## Homo sapiens LIMK1 – LIM domain kinase 1

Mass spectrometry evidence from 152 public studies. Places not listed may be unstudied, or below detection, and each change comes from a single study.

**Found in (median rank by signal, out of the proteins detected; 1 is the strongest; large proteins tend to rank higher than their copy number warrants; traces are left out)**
  prostate cancer organoids; #550 of 7100 (1 study)
  cultured adipocytes; #1400 of 6000 (1 study)
  THP-1 macrophages (Homo sapiens with Vaccinia virus); #1800 of 7200 (1 study)
  iPSC-derived astrocytes; #2100 of 6900 (2 studies, 2000 to 2300)
  substantia nigra; #1900 of 5000 (2 studies, 1800 to 2000)
  SK-MEL-28 cells; #2900 of 11000 (1 study)
  brain endothelial cells; #2800 of 8500 (1 study)
  monocyte-derived dendritic cells; #1400 of 2100 (1 study)
  microglia; #2600 of 7200 (1 study)
  lung endothelial cells; #2900 of 8500 (1 study)
  sensorimotor cortex; #1800 of 3200 (1 study)
  prefrontal cortex; #2900 of 8500 (1 study)
  hippocampus; #2400 of 5300 (1 study)
  iPSC-derived neuronal cells; #2900 of 7600 (1 study)
  HUVEC; #3100 of 8500 (1 study)
  kidney endothelial cells; #3100 of 8500 (1 study)
  white matter; #2500 of 5200 (2 studies)
  cardiac endothelial cells; #3200 of 8400 (1 study)
  iPSC-derived dopaminergic neurons; #3300 of 8800 (1 study)
  THP-1 macrophages; #2600 of 5200 (4 studies, 1600 to 3400)
  monocyte-derived macrophages; #2700 of 5700 (5 studies, 990 to 3900)
  blood outgrowth endothelial cells; #3300 of 8300 (1 study)
  perirhinal cortex; #2500 of 4900 (1 study)
  iPSC-derived macrophages; #3500 of 9100 (1 study)
  platelets; #2200 of 3800 (2 studies, 1700 to 2700)
  aortic endothelial cells; #3400 of 8600 (1 study)
  cholangiocytes; #3200 of 7500 (1 study)
  liver sinusoidal endothelial cells; #3100 of 6800 (1 study)
  middle temporal gyrus; #2100 of 3200 (1 study)
  liver endothelial cells; #3400 of 8400 (1 study)
  embryoid bodies; #3700 of 9500 (1 study)
  brainstem; #2400 of 4000 (1 study)
  iPSC-derived microglia; #3200 of 6700 (2 studies, 2700 to 3800)
  cerebral organoids; #3500 of 7700 (2 studies, 2900 to 4100)
  A2780 cells; #3500 of 7300 (1 study)
  temporal cortex; #2900 of 4800 (2 studies, 2500 to 3200)
  brain organoids (Homo sapiens with Oropouche virus); #3000 of 5200 (1 study)
  CA1 region of hippocampus; #3100 of 5300 (1 study)
  entorhinal cortex; #2900 of 4800 (1 study)
  SCaBER cells; #3100 of 5400 (1 study)
  HT-29 cells; #4000 of 8300 (2 studies, 3900 to 4000)
  peripheral blood leukocytes; #2800 of 4100 (1 study)
  SW480 cells; #4100 of 8500 (3 studies, 3700 to 4600)
  embryonic stem cells; #4300 of 9300 (2 studies, 4000 to 4500)
  K562 cells; #4000 of 7900 (2 studies, 4000 to 4100)
  MDA-MB-231 cells; #4100 of 8200 (6 studies, 3300 to 5600)
  pleura; #3400 of 5500 (1 study)
  U-87 MG cells; #4100 of 7900 (2 studies)
  Ramos cells; #3800 of 6700 (2 studies, 3700 to 3900)
  A-498 cells; #4100 of 7400 (1 study)
  induced pluripotent stem cells; #4300 of 8000 (9 studies, middle half 4000 to 5100)
  mesenchymal stem cells; #4000 of 6900 (2 studies, 3500 to 4500)
  cardiac organoids; #4000 of 6600 (1 study)
  cerebral cortex; #3600 of 5500 (1 study)
  mesangial cells; #4100 of 6800 (1 study)
  foreskin fibroblasts; #4700 of 9000 (1 study)
  kidney tubular epithelial cells; #4800 of 9200 (1 study)
  U251 cells; #3700 of 5400 (1 study)
  PC-3 cells; #4500 of 7700 (2 studies, 3000 to 5900)
  TEX cells; #4200 of 6800 (1 study)
  U2OS cells; #4500 of 7700 (2 studies)
  GAMG cells; #4300 of 7000 (2 studies, 4000 to 4600)
  induced neurons; #4500 of 7600 (3 studies, 3900 to 4800)
  lentoid bodies; #4800 of 8700 (1 study)
  KM12C cells; #4300 of 6800 (1 study)
  HFFF2 cells; #4300 of 6700 (1 study)
  HMy2.C1R cells; #4600 of 7700 (1 study)
  brain; #4200 of 6300 (1 study)
  KM12SM cells; #4300 of 6700 (1 study)
  HEK293 cells; #5500 of 11000 (1 study)
  cortical organoids; #4100 of 6100 (1 study)
  glioblastoma; #4900 of 8300 (2 studies, 4200 to 5500)
  PANC-1 cells; #4700 of 7500 (2 studies, 4100 to 5300)
  MIA PaCa-2 cells; #4600 of 7000 (1 study)
  LS1034 cells; #4900 of 7900 (1 study)
  lung; #5500 of 9800 (2 studies, 5000 to 6100)
  lymphoma cell lines; #5400 of 9100 (1 study)
  1321N1 cells; #5900 of 11000 (1 study)
  OCI-Ly1 cells; #5000 of 7900 (1 study)
  iPSC-derived cardiomyocytes; #5300 of 8600 (2 studies, 4000 to 6600)
  IMR-90 cells; #4900 of 7500 (1 study)
  LS180 cells; #6000 of 11000 (1 study)
  RC-K8 cells; #5200 of 7800 (1 study)
  hESC-derived organoids; #4900 of 7200 (1 study)
  PSN1 cells; #5600 of 8900 (1 study)
  LX-2 cells; #5000 of 7300 (2 studies, 5000 to 5100)
  SH-SY5Y cells; #5500 of 8700 (5 studies, 2700 to 6400)
  iPSC-derived astrocytes (Homo sapiens with JC polyomavirus); #5100 of 7600 (1 study)
  medulloblastoma; #5400 of 8200 (1 study)
  medulloblastoma tumor; #5400 of 8300 (1 study)
  LM2 cells; #5100 of 7400 (1 study)
  D283 Med cells; #6000 of 9600 (1 study)
  iPSC-derived neural cells; #5600 of 8300 (1 study)
  HCT116 cells; #5800 of 8700 (3 studies, 4600 to 5900)
  MDA-MB-468 cells; #6500 of 11000 (1 study)
  HT-1080 cells; #6000 of 8900 (1 study)
  colorectal tumor; #6400 of 10000 (1 study)

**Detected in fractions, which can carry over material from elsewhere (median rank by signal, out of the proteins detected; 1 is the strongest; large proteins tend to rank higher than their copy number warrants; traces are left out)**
  angular gyrus, sarkosyl-insoluble fraction; #1100 of 7500 (1 study)

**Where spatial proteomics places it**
  cytosol; NCI-H1568 cells, NCI-H2009 cells, HEK293 cells, SGBS preadipocytes
  cytosol, including cytoskeleton; NCI-H322 cells

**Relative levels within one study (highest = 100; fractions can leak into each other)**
  central nervous system cancer cell lines 100, kidney cancer cell lines 92, soft tissue cancer cell lines 80, skin cancer cell lines 69, down to ovary cancer cell lines 42
  MDA-MB-231 cells 100, HCC2157 cells 92, SUM185PE cells 78, MDA-MB-453 cells 56, down to MDA-MB-468 cells 40
  CCRF-SB cells 100, COG-LL-356h cells 81, MN-60 cells 80, TALL-104 cells 76, down to KARPAS-45 cells 24
  fractions of neural stem cells: cytosol 100, whole 93, nucleus 37
  NOMO-1 cells 100, MOLM-16 cells 49, K562 cells 20

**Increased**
  Ngn2-induced neurons (18 days) vs hiPSCs, in human hiPSC-derived Ngn2-induced neurons vs human hiPSCs: 2.7-fold (n=2)
  day 10 vs day 0 of neuronal differentiation, in H9 human embryonic stem cells differentiating into induced neurons by NGN2 induction: 1.3-fold (n=2)
  day 12 vs day 0 of neuronal differentiation, in H9 human embryonic stem cells differentiating into induced neurons by NGN2 induction: 1.3-fold (n=2)
  ATG12 knockout vs wild type, in day-12 induced neurons derived from human H9 embryonic stem cells: 1.4-fold (n=3)
  day 14 of neuronal induction vs undifferentiated iPSCs, in human iPSC-derived cells carrying doxycycline-inducible NGN2, cultured feeder-free: 1.7-fold (n=3)
  iPSC 201B7 vs parental dermal fibroblasts, in human induced pluripotent stem cells 201B7 vs human dermal fibroblasts HDF1388 in culture: quantified only in iPSC (n=3)
  day 7 of neuronal differentiation vs undifferentiated iPSCs, in human KOLF2.1J iPSCs differentiated into neurons in culture: 1.6-fold (n=5)
  day 10 of neuronal differentiation vs undifferentiated iPSCs, in human KOLF2.1J iPSCs differentiated into neurons in culture: 1.8-fold (n=5)
  differentiation day 4 (96 h) vs proliferating myoblasts (day -1), in immortalized human KM155C25 skeletal muscle satellite cells: 1.3-fold (n=3)
  TGFb vs serum-free medium alone, in human LX2 hepatic stellate cells: 1.5-fold (n=3)
  tamoxifen-resistant (TAMR) vs parental, both serum-starved and unstimulated, in human MCF7 breast cancer cells: quantified only in TAMR 0 min (n=3)
  radioresistant vs parental (radiosensitive), in human MDA-MB-231 triple-negative breast cancer cells: 3.3-fold (n=3)
  CTCF degradation by IAA (24 h) vs untreated, in human SEM B-cell acute lymphoblastic leukemia cells carrying an auxin-inducible degron on CTCF: 1.3-fold (n=3)
  CTCF degradation by IAA (48 h) vs untreated, in human SEM B-cell acute lymphoblastic leukemia cells carrying an auxin-inducible degron on CTCF: 1.8-fold (n=3)
  differentiation for 10 days vs undifferentiated, wild type, in human SH-SY5Y neuroblastoma cells: 2.3-fold (n=3)

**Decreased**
  EBV infection (2 days) vs uninfected, in primary B cells isolated from human peripheral blood and cultured: 1.6-fold (n=3)
  1 µM Compound X (18 h) vs DMSO vehicle, in primary human intrahepatic cholangiocytes grown in culture: 2.1-fold (n=3)
  3 µM Compound X (18 h) vs DMSO vehicle, in primary human intrahepatic cholangiocytes grown in culture: 2-fold (n=3)
  DMAG-17 (3 days) vs untreated, in proliferative early-passage human IMR90 lung fibroblasts: 3.1-fold (n=3)
  induced hepatocytes vs iPSCs, both control, in induced hepatocytes differentiated from human iPSCs in culture vs human induced pluripotent stem cells: 2-fold (n=5)
  day 1 vs day 0 of neuronal differentiation, in H9 human embryonic stem cells differentiating into induced neurons by NGN2 induction: 1.5-fold (n=2)
  day 2 vs day 0 of neuronal differentiation, in H9 human embryonic stem cells differentiating into induced neurons by NGN2 induction: 1.8-fold (n=2)
  day 4 vs day 0 of neuronal differentiation, in H9 human embryonic stem cells differentiating into induced neurons by NGN2 induction: 1.5-fold (n=2)
  day 17 of differentiation vs day 0, in human induced pluripotent stem cells differentiated into keratinocytes in culture: 1.5-fold (n=5)
  day 4 of differentiation vs day 0 iPSCs, in human Ff-I01 iPSCs differentiated into hepatocyte-like cells in 2D culture: 1.6-fold (n=2)
  day 7 of differentiation vs day 0 iPSCs, in human Ff-I01 iPSCs differentiated into hepatocyte-like cells in 2D culture: 2.2-fold (n=3)
  day 9 of differentiation vs day 0 iPSCs, in human Ff-I01 iPSCs differentiated into hepatocyte-like cells in 2D culture: 2.1-fold (n=3)
  day 11 of differentiation vs day 0 iPSCs, in human Ff-I01 iPSCs differentiated into hepatocyte-like cells in 2D culture: 2.8-fold (n=3); this study has 2 more such comparisons
  EZH2 inhibitor vs DMSO, in human OCI-Ly18 diffuse large B cell lymphoma cells: 3-fold (n=4)
  5 uM brequinar (7 days) vs DMSO, in human PaTu-8902 pancreatic cancer cells: 1.4-fold (n=3)
  day 3 vs day 0 of neuronal induction, 2D culture, in human ReNcell neural stem cells differentiated into neurons: 1.4-fold (n=2)
  day 8 vs day 0 of neuronal induction, 2D culture, in human ReNcell neural stem cells differentiated into neurons: 1.4-fold (n=2)
  10 µM TBBPS vs DMSO (4 days), in in vitro differentiated human SGBS adipocytes: 1.6-fold (n=4)
  rosiglitazone vs DMSO (8 days), in in vitro differentiated human SGBS adipocytes: 2.3-fold (n=3)

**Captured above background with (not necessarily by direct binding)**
  XO44 probe vs no probe, in XO44 probe pull-downs from human MV4-11 cells: quantified only in Probe only (n=2)
  1 µM XO44 probe vs no probe (DMSO only), in XO44 probe pull-downs from human MV4-11 cells: 58-fold (n=2)
  XO44 probe vs DMSO without probe, in streptavidin pull-downs from human RPE1 cells: quantified only in RPE1 XO44 (n=2)

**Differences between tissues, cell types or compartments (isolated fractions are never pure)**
  nucleus vs cytosol, resting cells, in Homo sapiens CD4+ T cells: 2.9-fold lower (n=3)
  membrane/organelle fraction vs cytosol, resting cells, in Homo sapiens CD4+ T cells: 2.4-fold lower (n=3)
  nucleus vs whole cell input, in human neural stem cells: 2.6-fold lower (n=4)
  nucleus vs cytosol, in human neural stem cells: 2.8-fold lower (n=4)
  whole adipose tissue vs stromal vascular fraction, in Homo sapiens: 12-fold higher (n=7)

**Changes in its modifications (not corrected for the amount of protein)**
  S210 phosphorylation (P53667): 10% serum (10 min) vs untreated, in human cardiac myocytes (HCM) in culture: 2.3-fold higher (n=4)
  S210 phosphorylation (P53667): SCF (30 min) vs untreated, in human skin-derived mast cells cultured from skin: quantified only in SCF 30 min (n=3)
  S210 phosphorylation (P53667): SCF (30 min) vs untreated, in human skin-derived mast cells cultured from foreskin tissue: quantified only in SCF 30 min (n=3)
  S298 phosphorylation (P53667): HBSS starvation (1 h) vs fed DMEM, in human A549 cells: 2.4-fold higher (n=6)
  S298 phosphorylation (P53667): 10% serum (10 min) vs untreated, in human cardiac myocytes (HCM) in culture: 2.1-fold higher (n=4)
  S298 phosphorylation (P53667): Salmonella infection (30 min) vs uninfected, in human HCT116 cells: 4.4-fold higher (n=3)
  S298 phosphorylation (P53667): Salmonella infection (2 h) vs uninfected, in human HCT116 cells: 2.8-fold higher (n=3)
  S298 phosphorylation (P53667): Salmonella infection for 2 h vs 30 min, in human HCT116 cells: 1.5-fold lower (n=3)
  S298 phosphorylation (P53667): 14H SGK inhibitor vs DMSO, both with IGF1, in human HEK293 cells: 2.4-fold lower (n=3)
  S298 phosphorylation (P53667): 10% serum (10 min) vs untreated, in human HepG2 cells: 15-fold higher (n=4)
  S298 phosphorylation (P53667): MRTX1257 (24 h) vs DMSO, in human MIA PaCa-2 pancreatic cancer cells: 1.3-fold higher (n=4)
  S298 phosphorylation (P53667): USP7 inhibitor (2 h) vs untreated, in human retinal pigment epithelial cells: 1.3-fold lower (n=3)
  S298 phosphorylation (P53667): USP7 inhibitor (4 h) vs untreated, in human retinal pigment epithelial cells: 1.7-fold lower (n=2)
  S298 phosphorylation (P53667): okadaic acid vs untreated, in human retinal pigment epithelial cells: 1.4-fold lower (n=3)
  S298 phosphorylation (P53667): LB-100 (4 µM, 12 h) vs untreated, in human SW-480 colorectal adenocarcinoma cells: 2.8-fold higher (n=4)
  S310 phosphorylation (P53667): CT45 siRNA vs control siRNA, untreated, in human 59M ovarian cancer cells: 1.7-fold lower (n=4)
  S310 phosphorylation (P53667): 10% serum (10 min) vs untreated, in human cardiac myocytes (HCM) in culture: 1.7-fold lower (n=4)
  S310 phosphorylation (P53667): 10% serum (10 min) vs untreated, in human DLD-1 cells: 1.7-fold lower (n=4)
  S310 phosphorylation (P53667): 10% serum (10 min) vs untreated, in human HaCaT cells: 3.1-fold lower (n=4)
  S310 phosphorylation (P53667): Salmonella infection (30 min) vs uninfected, in human HCT116 cells: 4-fold lower (n=3)
  S310 phosphorylation (P53667): Salmonella infection (2 h) vs uninfected, in human HCT116 cells: 1.7-fold lower (n=3)
  S310 phosphorylation (P53667): Salmonella infection for 2 h vs 30 min, in human HCT116 cells: 2.5-fold higher (n=3)
  S310 phosphorylation (P53667): 14H SGK inhibitor vs DMSO, both with IGF1, in human HEK293 cells: 2.3-fold lower (n=3)
  S310 phosphorylation (P53667): 10% serum (10 min) vs untreated, in human MIA PaCa-2 cells: 1.9-fold lower (n=4)
  S310 phosphorylation (P53667): vvDD-IL2 vaccinia virus infection vs mock, in human PANC-1 pancreatic carcinoma cells: 1.4-fold lower (n=4)
  S310 phosphorylation (P53667): SCF (8 min) vs untreated, in human skin-derived mast cells cultured from skin: 2.5-fold lower (n=3)
  S310 phosphorylation (P53667): SCF (30 min) vs untreated, in human skin-derived mast cells cultured from skin: 2.9-fold lower (n=3)
  S310 phosphorylation (P53667): SCF (8 min) vs untreated, in human skin-derived mast cells cultured from foreskin tissue: 2.5-fold lower (n=3)
  S310 phosphorylation (P53667): SCF (30 min) vs untreated, in human skin-derived mast cells cultured from foreskin tissue: 2.9-fold lower (n=3)
  S310 phosphorylation (P53667): 10 µM ALGERNON (72 h) vs untreated, in human U251 glioblastoma cells: 1.7-fold lower (n=4)
  S497 phosphorylation (P53667): 10% serum (10 min) vs untreated, in human ML-1 cells: 2-fold lower (n=4)
  T229 phosphorylation (P53667): 30 min anti-IgM stimulation vs unstimulated, both with DMSO solvent, in human BL-2 Burkitt lymphoma cells: 1.5-fold lower (n=2)